== MAP2K3 – mitogen-activated protein kinase kinase 3, Equus caballus [ENSECAP00000020017] ==

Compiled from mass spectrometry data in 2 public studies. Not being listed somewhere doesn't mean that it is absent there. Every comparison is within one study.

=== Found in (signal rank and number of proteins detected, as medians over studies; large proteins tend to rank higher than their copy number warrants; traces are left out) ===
  myofibroblasts | #1500 of 3200 (1 study)
  right ventricle | #2300 of 4600 (1 study)
  left ventricle | #2300 of 4500 (1 study)
  left atrium | #2600 of 4500 (1 study)
  right atrium | #2700 of 4800 (1 study)